# D-aminoacyl-tRNA deacylase 1 (DTD1) in Homo sapiens [Q8TEA8] (entries 1 to 249 of 748)

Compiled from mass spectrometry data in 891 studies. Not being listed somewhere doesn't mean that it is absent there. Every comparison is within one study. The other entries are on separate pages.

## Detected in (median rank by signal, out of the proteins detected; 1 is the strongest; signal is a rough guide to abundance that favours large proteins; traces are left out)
- sweat  #180 of 920 (2 studies, 170 to 180)
- EA.hy926 cells  #590 of 7900 (2 studies, 580 to 610)
- iPSC-derived dopaminergic neurons  #830 of 8800 (1 study)
- dentate gyrus  #620 of 4900 (1 study)
- double-positive cells  #710 of 5800 (1 study)
- neurons  #720 of 5800 (1 study)
- telencephalic organoids  #800 of 5900 (1 study)
- HEK293A cells  #700 of 4400 (1 study)
- perirhinal cortex  #780 of 4900 (1 study)
- hippocampal graft (Homo sapiens with Mus musculus)  #990 of 7600 (1 study)
- substantia nigra  #660 of 3400 (2 studies, 520 to 810)
- LX-2 cells  #980 of 7300 (2 studies, 650 to 1300)
- brainstem  #720 of 4000 (1 study)
- CA1 region of hippocampus  #840 of 5300 (1 study)
- iPSC-derived neurons  #950 of 6800 (6 studies, 710 to 1700)
- iPSC-derived midbrain dopaminergic neurons  #970 of 6800 (2 studies, 500 to 1400)
- entorhinal cortex  #850 of 4800 (1 study)
- RCC4 cells  #1000 of 6300 (1 study)
- cerebral organoids  #1100 of 7200 (4 studies, 770 to 5200)
- prefrontal cortex  #940 of 5100 (2 studies, 450 to 1400)
- dorsolateral prefrontal cortex  #710 of 2800 (1 study)
- JHOC-5 cells  #1100 of 6900 (2 studies, 710 to 1500)
- cortical plate  #700 of 2600 (1 study)
- BE(2)-C cells  #1000 of 5400 (2 studies, 940 to 1100)
- glioma stem cells  #1200 of 7000 (3 studies, 1100 to 1300)
- platelets  #820 of 3300 (4 studies, 560 to 950)
- SW1463 cells  #1300 of 8600 (1 study)
- 2-cell embryo  #1100 of 6100 (1 study)
- LPS141 cells  #1200 of 6600 (1 study)
- stratum corneum  #890 of 3500 (1 study)
- ventricular zone  #770 of 2600 (1 study)
- neural progenitor cells  #1200 of 6500 (4 studies, 1100 to 1400)
- pluripotent stem cell-derived neurons  #1000 of 4100 (1 study)
- metastatic pancreatic ductal adenocarcinoma tumor  #1300 of 7000 (1 study)
- LS174T cells  #1200 of 6000 (1 study)
- cerebrospinal fluid  #600 of 1400 (2 studies, 310 to 890)
- iPSC-derived neural stem cells (Homo sapiens with Zika virus)  #630 of 1500 (1 study)
- HT-1080 cells  #1200 of 5000 (5 studies, 890 to 2800)
- A549-ACE2 cells (Homo sapiens with Severe acute respiratory syndrome-related coronavirus)  #1300 of 5700 (1 study)
- iPSC-derived neural stem cells  #650 of 1500 (1 study)
- MUTZ-3 cells  #1100 of 4200 (1 study)
- H1299 cells  #1400 of 7300 (3 studies, 1100 to 2300)
- differentiated neurons  #960 of 3200 (1 study)
- germinal vesicle oocytes  #1300 of 6000 (1 study)
- mammary epithelial and breast cancer cell lines  #1100 of 4300 (1 study)
- neural stem cells  #1600 of 8400 (2 studies, 1300 to 1900)
- H1688 cells  #820 of 2200 (1 study)
- articular chondrocytes  #1500 of 7200 (1 study)
- blood serum  #640 of 1300 (1 study)
- patient-derived glioblastoma cells  #1100 of 4100 (1 study)
- dorsal subventricular zone  #490 of 770 (1 study)
- medial ganglionic eminence  #490 of 760 (1 study)
- B cells  #960 of 2900 (3 studies, 360 to 2600)
- cytotrophoblast progenitor cells  #990 of 2900 (1 study)
- cultured breast cell line  #1500 of 6900 (1 study)
- iPSC-derived neural stem cells (Homo sapiens with Dengue virus)  #710 of 1500 (1 study)
- NLF cells  #1100 of 3600 (1 study)
- NT2 cells  #1500 of 6100 (2 studies, 1200 to 1700)
- blood platelets  #820 of 1900 (3 studies, 730 to 1500)
- brain  #1300 of 4500 (4 studies, 900 to 1800)
- cardiac fibroblasts  #1200 of 3900 (1 study)
- cerebellar cortex  #730 of 1500 (1 study)
- T-REx-293 cells  #1800 of 8900 (1 study)
- SK-MEL-147 cells  #1700 of 8000 (1 study)
- mobilized peripheral blood CD34+ cells  #1800 of 8300 (1 study)
- skin organoid epidermis  #1600 of 7100 (1 study)
- A549 cells (Homo sapiens with Influenza A virus)  #1600 of 7100 (4 studies, 1500 to 1900)
- HMC3 cells  #1800 of 8100 (2 studies, 1500 to 2000)
- subplate  #560 of 830 (1 study)
- lung microvascular endothelial cells  #1300 of 4600 (1 study)
- A549 cells (Homo sapiens with Influenza B virus)  #1400 of 5300 (1 study)
- PSN1 cells  #1900 of 8900 (1 study)
- pancreatic cancer cells  #1700 of 7000 (2 studies, 1200 to 2100)
- SK-OV-3 cells  #1300 of 4400 (4 studies, 1200 to 1500)
- skin fibroblasts  #1400 of 4500 (5 studies, 1000 to 2800)
- iPSC-derived cardiomyocyte differentiation culture  #1300 of 4400 (1 study)
- cerebral cortex  #1500 of 5500 (5 studies, 660 to 1700)
- GAMG cells  #1700 of 7000 (2 studies, 1600 to 1800)
- midbrain organoids  #1400 of 4400 (2 studies, 740 to 2000)
- 143B cells  #1400 of 4500 (1 study)
- A431 cells  #1400 of 4400 (3 studies, 1300 to 2100)
- lung adenocarcinoma cells  #1800 of 7100 (2 studies)
- bronchial epithelial cells (Homo sapiens with Severe acute respiratory syndrome-related coronavirus)  #1600 of 5400 (1 study)
- limbal epithelial stem cells  #1400 of 4100 (1 study)
- cholangiocytes  #1800 of 7500 (1 study)
- liver metastasis  #1800 of 7000 (1 study)
- WI-38 cells  #1100 of 2500 (1 study)
- lymphoma cell lines  #2100 of 9100 (1 study)
- Mast97 cells  #2000 of 8700 (1 study)
- HMy2.C1R cells  #1900 of 7700 (1 study)
- cerebellum  #1300 of 3700 (5 studies, 1100 to 1700)
- NBL-S cells  #1400 of 3900 (1 study)
- MFM223 and MDA-MB-231 cells  #1800 of 6900 (1 study)
- neuroepithelial stem cells  #1300 of 3200 (1 study)
- Huh7 xenograft tumor (Homo sapiens with Mus musculus)  #1500 of 4400 (1 study)
- bronchial epithelial cells (Homo sapiens with Severe acute respiratory syndrome coronavirus 2)  #1600 of 5400 (1 study)
- MCF7-TR cells  #810 of 1300 (1 study)
- medulla oblongata  #1200 of 2900 (1 study)
- A375 cells  #1800 of 6100 (11 studies, middle half 1400 to 2000)
- bronchial epithelial cells  #1400 of 3600 (2 studies, 1100 to 1600)
- hTERT RPE-1 cells  #2000 of 7800 (2 studies, 1500 to 2600)
- choroid plexus organoids  #1800 of 6300 (1 study)
- colon cancer cells  #1800 of 6100 (1 study)
- KCNR cells  #2100 of 8700 (1 study)
- iPS cells  #1900 of 7100 (2 studies, 1800 to 2000)
- myotubes  #1600 of 4800 (1 study)
- KM12L4a cells  #1700 of 5600 (1 study)
- SK-MEL-2 cells  #1900 of 6600 (1 study)
- brain organoids (Homo sapiens with Oropouche virus)  #1700 of 5200 (1 study)
- kidney  #1800 of 6400 (1 study)
- PC-3 cells  #1800 of 5800 (10 studies, middle half 1500 to 2200)
- NIH:OVCAR-3 cells  #1600 of 4900 (1 study)
- liver sinusoidal endothelial cells  #1900 of 6800 (1 study)
- pericytes  #1900 of 6500 (1 study)
- NCI-H660 cells  #2300 of 9500 (1 study)
- Flp-In T-REx 293 cells  #2100 of 8300 (1 study)
- T24 cells  #1500 of 4400 (4 studies, 240 to 2100)
- small airway  #1200 of 2600 (1 study)
- induced pluripotent stem cells  #2000 of 7300 (17 studies, middle half 1600 to 2800)
- IGROV1 cells  #1700 of 5200 (1 study)
- HAP1 cells  #2000 of 7100 (10 studies, middle half 1700 to 2600)
- HMEC-1 cells  #1400 of 3300 (1 study)
- frontal lobe  #1300 of 3000 (1 study)
- lymph node  #1100 of 2000 (1 study)
- NCI-H1975 cells  #2100 of 7900 (1 study)
- pancreatic neuroendocrine neoplasm  #2000 of 7000 (1 study)
- SW480 cells  #2000 of 6900 (7 studies, 1100 to 2800)
- SCC61 cells  #1400 of 3300 (1 study)
- medulloblastoma  #2100 of 7700 (2 studies, 2000 to 2200)
- astrocytes  #1500 of 4000 (3 studies, 910 to 2100)
- alveoli  #900 of 1400 (1 study)
- cortical neurons  #1100 of 2200 (1 study)
- ES-2 cells  #1700 of 4800 (1 study)
- white matter  #1200 of 2600 (5 studies, 540 to 1800)
- A549 cells (Homo sapiens with Severe acute respiratory syndrome coronavirus 2)  #1600 of 4100 (4 studies, 1500 to 3100)
- SK-N-BE(2)-C cells  #1700 of 4700 (1 study)
- UPMD2 cells  #1400 of 3200 (1 study)
- medulloblastoma tumor  #2200 of 8300 (1 study)
- MCF-7 cells  #1700 of 5000 (25 studies, middle half 1600 to 2500)
- DKFZ-BT40 cells  #1800 of 5600 (1 study)
- exocrine pancreas  #1900 of 5800 (2 studies, 1300 to 2500)
- hippocampus  #1600 of 4200 (3 studies, 790 to 1900)
- frontal cortex  #1500 of 3700 (5 studies, 330 to 1600)
- iPSC-derived endothelial cells  #2000 of 6700 (1 study)
- 22Rv1 cells  #1800 of 5200 (7 studies, 1400 to 2800)
- LNCaP AI cells  #2000 of 6700 (1 study)
- DAOY cells  #1900 of 5900 (2 studies, 1700 to 2200)
- pericytes (Homo sapiens with Human immunodeficiency virus 1 with Severe acute respiratory syndrome coronavirus 2)  #2000 of 6500 (1 study)
- NB1 cells  #2300 of 8300 (2 studies, 1800 to 2900)
- SU-DIPGXIII cells  #1300 of 2600 (1 study)
- OVCAR-8 cells  #2000 of 6300 (2 studies, 1600 to 2400)
- nasal mucosa  #1600 of 4000 (1 study)
- iPSC-derived neuronal cells  #2200 of 7600 (1 study)
- intrahepatic cholangiocarcinoma cell lines  #1300 of 2700 (1 study)
- SW620 cells  #2100 of 6800 (3 studies, 1600 to 3700)
- HaCaT cells  #2400 of 8400 (3 studies, 2100 to 2900)
- Caki-2 cells  #1500 of 3300 (1 study)
- LGG275 astrocytoma cells  #1900 of 5300 (1 study)
- A375R cells  #2000 of 5600 (1 study)
- iPSC-derived astrocytes (Homo sapiens with JC polyomavirus)  #2300 of 7600 (1 study)
- premotor cortex  #1600 of 3700 (1 study)
- A2780 cells  #2200 of 7300 (3 studies, 2200 to 3500)
- RKO cells  #2000 of 5900 (7 studies, 1300 to 3000)
- epithelial cells  #1400 of 2900 (1 study)
- melanoma  #2300 of 7300 (3 studies, 1300 to 4100)
- A549-ACE2 cells (Homo sapiens with Severe acute respiratory syndrome coronavirus 2)  #1900 of 5400 (2 studies, 1300 to 2600)
- pericytes (Homo sapiens with Severe acute respiratory syndrome coronavirus 2)  #2100 of 6500 (1 study)
- intestine  #1300 of 2600 (1 study)
- BEAS-2B cells  #1900 of 5100 (2 studies, 720 to 3100)
- A549-ACE2 cells  #2000 of 5400 (2 studies, 1200 to 2700)
- peripheral blood mononuclear cells  #2000 of 5700 (4 studies, 1500 to 4200)
- induced neurons  #2000 of 5900 (5 studies, 1400 to 2700)
- SH-SY5Y cells  #2300 of 7300 (14 studies, middle half 1300 to 3300)
- gingival fibroblasts (Homo sapiens with Human alphaherpesvirus 1)  #1900 of 5200 (1 study)
- ChiPS4 cells  #1700 of 3900 (1 study)
- CaOV3 cells  #1900 of 5000 (1 study)
- HEK293 cells  #2200 of 7000 (31 studies, middle half 1800 to 3200)
- LN-229 cells  #1400 of 2900 (1 study)
- olfactory bulb  #1500 of 3000 (2 studies, 1100 to 1800)
- dermal fibroblasts  #2000 of 5300 (10 studies, middle half 1900 to 2400)
- parietal cortex  #1600 of 3700 (1 study)
- aortic smooth muscle cells  #2000 of 5300 (1 study)
- MOLM-13 cells  #2400 of 7600 (2 studies, 2000 to 2700)
- A549 cells  #2100 of 6300 (24 studies, middle half 1700 to 2400)
- bone marrow plasma cells  #1700 of 3900 (1 study)
- MEG-01 cells  #2300 of 7300 (2 studies, 1300 to 3400)
- astrocytes (Homo sapiens with Severe acute respiratory syndrome coronavirus 2)  #2000 of 5600 (1 study)
- myocardium  #2100 of 6000 (1 study)
- occipital cortex  #1700 of 3800 (1 study)
- MCF10A cells  #2200 of 6300 (7 studies, 1500 to 2500)
- QBI-293 cells  #2300 of 7000 (1 study)
- MDA-MB-231 cells  #2000 of 5300 (24 studies, middle half 1500 to 2300)
- subcutaneous adipose tissue  #1900 of 4800 (2 studies, 1800 to 2000)
- fibroblasts (Homo sapiens with human cytomegalovirus)  #2200 of 6600 (1 study)
- adrenal gland  #2300 of 6900 (2 studies, 1700 to 2900)
- iPSC-derived midbrain progenitor cells  #2300 of 6700 (1 study)
- meninges  #1400 of 2400 (1 study)
- Panc 10.05 cells  #2100 of 5500 (1 study)
- HGEK-16 gingival keratinocytes (Homo sapiens with Aggregatibacter actinomycetemcomitans)  #1600 of 3300 (1 study)
- epithelium overlying fibroblastic foci  #1400 of 2500 (1 study)
- trophectoderm-like cells  #2600 of 8600 (1 study)
- SKOV3-IP1 cells  #2300 of 6300 (1 study)
- HEK293T cells  #2200 of 5700 (32 studies, middle half 2000 to 2500)
- dental pulp stem cells  #1900 of 4400 (1 study)
- cortical organoids  #2000 of 4900 (4 studies, 1200 to 2900)
- T cells  #1800 of 4000 (5 studies, 1300 to 3300)
- brain endothelial cells  #2600 of 8500 (1 study)
- embryonic stem cells  #2600 of 8100 (4 studies, 2500 to 4000)
- OCI-AML3 cells  #1900 of 4300 (3 studies, 1800 to 3500)
- NT2-D1 cells  #2000 of 4800 (1 study)
- HGEK-16 gingival keratinocytes (Homo sapiens with Aggregatibacter aphrophilus with Aggregatibacter actinomycetemcomitans)  #1700 of 3300 (1 study)
- liver endothelial cells  #2700 of 8400 (1 study)
- AC16 cells  #2300 of 6500 (2 studies, 2100 to 2600)
- colorectal cancer organoids  #2300 of 6200 (3 studies, 1100 to 3800)
- proximal tubular epithelial cells  #2300 of 6400 (1 study)
- 451Lu cells  #1800 of 4000 (1 study)
- RPTEC/TERT1 cells  #1800 of 4000 (1 study)
- kidney tubules  #2000 of 5000 (1 study)
- GSC456 glioblastoma stem cells  #2400 of 7000 (1 study)
- umbilical vein endothelial cells  #2200 of 5900 (3 studies, 1400 to 3100)
- HepG2 cells  #2300 of 6000 (20 studies, middle half 1700 to 2700)
- HGEK-16 gingival keratinocytes  #1600 of 3100 (1 study)
- SEM cells  #2600 of 8100 (1 study)
- MIA PaCa-2 cells  #2300 of 6100 (9 studies, middle half 2100 to 3200)
- DU145 cells  #2300 of 6200 (2 studies, 1400 to 3200)
- OVSAHO cells  #2100 of 5000 (1 study)
- RPE1 cells  #2000 of 4600 (3 studies, 1700 to 2100)
- HGEK-16 gingival keratinocytes (Homo sapiens with Aggregatibacter aphrophilus)  #1700 of 3300 (1 study)
- kidney endothelial cells  #2700 of 8500 (1 study)
- WM239A cells  #2500 of 7200 (1 study)
- astrocytes (Homo sapiens with Human immunodeficiency virus 1 with Severe acute respiratory syndrome coronavirus 2)  #2200 of 5600 (1 study)
- cartilage chondrocytes  #1600 of 3100 (1 study)
- iPSC-derived astrocytes  #2400 of 6900 (3 studies, 1300 to 2700)
- HaCaT cells (Homo sapiens with Human alphaherpesvirus 1)  #2200 of 5800 (1 study)
- bone marrow mesenchymal stromal cells  #2100 of 4800 (2 studies, 1900 to 2200)
- MDA-MB-231-LM2 cells  #2200 of 5600 (1 study)
- SK-HEP-1 cells  #1800 of 3600 (1 study)
- cervical squamous cell carcinoma cells  #2400 of 6300 (1 study)
- JeKo-1 cells  #2200 of 5500 (1 study)
- K029A cells  #2400 of 6300 (1 study)
- kidney tubular epithelial cells  #2900 of 9200 (1 study)
- neuroblastoma cells  #1800 of 3800 (1 study)
- fibroblasts  #2300 of 6000 (4 studies, 1400 to 3400)
- naive B cells  #1700 of 3300 (2 studies, 940 to 2500)
- UM-UC-3 cells  #1900 of 4100 (2 studies, 1900 to 2000)
- paraganglioma  #1800 of 3500 (1 study)
- WM-266-4 cells  #1500 of 2500 (1 study)
- foreskin fibroblasts  #2600 of 7200 (1 study)
- retinal pigment epithelium  #2500 of 7100 (1 study)